== Deoxynucleoside triphosphate triphosphohydrolase SAMHD1 (Samhd1), Rattus norvegicus [D3Z898] ==

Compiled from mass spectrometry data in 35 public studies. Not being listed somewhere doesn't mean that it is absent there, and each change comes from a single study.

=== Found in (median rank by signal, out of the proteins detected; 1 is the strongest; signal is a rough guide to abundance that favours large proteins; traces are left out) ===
biotube graft; no. 640 of 1600 (1 study)
thymus; no. 1000 of 3800 (1 study)
lung; no. 1600 of 7600 (2 studies, 1200 to 1900)
neurointermediate lobe of pituitary; no. 1800 of 7400 (2 studies, 1500 to 2100)
heart primordium; no. 1800 of 7200 (1 study)
PC12 cells; no. 1400 of 3900 (1 study)
liver; no. 1600 of 3900 (6 studies, 1300 to 2600)
NR8383 cells; no. 2000 of 6000 (1 study)
glomerulus; no. 2100 of 6200 (1 study)
skeletal muscle; no. 1600 of 3400 (1 study)
primitive heart tube; no. 2400 of 7100 (1 study)
RCS cells; no. 1700 of 3400 (1 study)
kidney; no. 2600 of 7300 (3 studies, 2200 to 3600)
cultured neuronal cells; no. 2500 of 6300 (1 study)
spinal cord; no. 2900 of 7100 (1 study)
heart; no. 2900 of 6400 (3 studies, 2700 to 3000)
left atrium; no. 2800 of 5600 (1 study)
INS-1 cells; no. 2700 of 5000 (1 study)
prostate; no. 2300 of 3900 (1 study)
right atrium; no. 2900 of 5700 (1 study)
left ventricle; no. 2900 of 5400 (1 study)
kidney tubules; no. 3100 of 5900 (1 study)
right ventricle; no. 3000 of 5300 (1 study)
hippocampus; no. 4000 of 8000 (3 studies, 3700 to 5200)
INS-1E cells; no. 4600 of 10000 (1 study)
frontal cortex; no. 4200 of 6700 (1 study)
bone marrow mesenchymal stromal cells; no. 4500 of 7300 (1 study)

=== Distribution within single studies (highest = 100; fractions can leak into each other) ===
lung 100, skeletal muscle 76, kidney 35, testis 15
fractions of INS-1E cells: cytoplasm 100, whole 45, membranes 6, nucleus 4

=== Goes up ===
right cerebral cortex of adult rats | MCAO with 14 days reperfusion vs sham | 1.9-fold (n=4)
hearts of young Sprague-Dawley rats, males and females pooled | doxorubicin vs saline | 1.7-fold (n=6)
membrane-enriched fraction of rat L6 myoblast cell line differentiated into myotubes | 3 days of differentiation vs undifferentiated myoblasts | 1.4-fold (n=3)
membrane-enriched fraction of rat L6 myoblast cell line differentiated into myotubes | 7-day myotubes vs undifferentiated myoblasts | 1.4-fold (n=3)
rat RCS chondrosarcoma cells | Torin1 vs untreated, Tex264 knockout | 1.6-fold (n=4)

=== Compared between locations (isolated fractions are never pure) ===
Rattus norvegicus INS-1E cells | cytoplasm vs total lysate | 1.7-fold higher (n=3)
Rattus norvegicus INS-1E cells | membrane fraction vs total lysate | 6.6-fold lower (n=3)
Rattus norvegicus INS-1E cells | nucleus vs total lysate | 13-fold lower (n=3)
Rattus norvegicus | tubules vs glomeruli, after ex vivo perifusion | 2.6-fold lower (n=3)
Rattus norvegicus | lung vs kidney | 2.7-fold higher (n=4)
Rattus norvegicus | leg muscle vs kidney | 2.2-fold higher (n=4)
Rattus norvegicus | testis vs kidney | 2.3-fold lower (n=4)

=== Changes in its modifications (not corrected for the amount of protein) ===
S277 phosphorylation (D3Z898): kidney of Wistar rats | cyclosporine A (3 days) vs saline vehicle | 2-fold higher (n=4)